# Catenin alpha 1 (CTNNA1) in Equus caballus

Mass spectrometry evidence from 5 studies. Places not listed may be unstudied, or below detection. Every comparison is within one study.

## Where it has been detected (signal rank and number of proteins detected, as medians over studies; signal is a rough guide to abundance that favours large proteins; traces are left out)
myofibroblasts | #190 of 3200 (1 study)
left atrium | #640 of 4500 (1 study)
right atrium | #660 of 4800 (1 study)
left ventricle | #660 of 4500 (1 study)
right ventricle | #750 of 4600 (1 study)
endometrium | #740 of 2000 (1 study)
superficial digital flexor tendon | #1400 of 4600 (1 study)
dental pulp | #610 of 880 (1 study)
deep digital flexor tendon | #1300 of 3900 (1 study)
common digital extensor tendon | #1300 of 3800 (1 study)